Sus scrofa MAP2K3 (Mitogen-activated protein kinase kinase 3) [A0A287BK34]

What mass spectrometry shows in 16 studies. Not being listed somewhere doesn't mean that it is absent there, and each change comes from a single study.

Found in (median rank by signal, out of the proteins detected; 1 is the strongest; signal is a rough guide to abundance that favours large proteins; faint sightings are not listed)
* jejunum — rank 970 of 3500 (1 study)
* longissimus dorsi muscle — rank 1200 of 5100 (1 study)
* granulosa cells — rank 1100 of 3100 (1 study)
* pancreatic ductal organoids — rank 1900 of 8300 (1 study)
* skeletal muscle — rank 1200 of 3000 (1 study)
* IPEC-J2 cells (Sus scrofa with Salmonella enterica) — rank 1000 of 2100 (1 study)
* pancreas — rank 1900 of 6500 (2 studies, 1300 to 2500)
* ileum — rank 1300 of 3300 (1 study)
* artery — rank 1200 of 2100 (1 study)
* lung — rank 2400 of 6100 (1 study)
* anterior pituitary cells — rank 2600 of 6400 (1 study)
* stomach pylorus — rank 1900 of 3000 (1 study)
* kidney — rank 2000 of 3300 (1 study)
* heart left ventricle — rank 2100 of 3500 (1 study)
* lung — rank 2400 of 4600 (1 study)
* endometrium — rank 2600 of 5100 (1 study)
* liver — rank 3100 of 5600 (1 study)